# Caenorhabditis elegans pgm-3 – Phosphoacetylglucosamine mutase

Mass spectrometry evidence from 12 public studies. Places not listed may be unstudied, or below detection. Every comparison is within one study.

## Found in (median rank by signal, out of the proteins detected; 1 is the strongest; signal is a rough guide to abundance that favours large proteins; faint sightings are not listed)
* embryo — rank 180 of 1900 (1 study)
* whole body — rank 280 of 1800 (3 studies, 200 to 800)
* whole organism — rank 690 of 5100 (3 studies, 580 to 700)
* whole animal — rank 810 of 4700 (2 studies, 680 to 930)
* whole worm — rank 680 of 1400 (1 study)
* young adult — rank 660 of 1100 (1 study)

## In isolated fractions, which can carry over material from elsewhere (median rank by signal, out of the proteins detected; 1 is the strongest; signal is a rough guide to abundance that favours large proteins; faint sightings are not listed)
* whole animal, insoluble fraction — rank 600 of 3900 (1 study)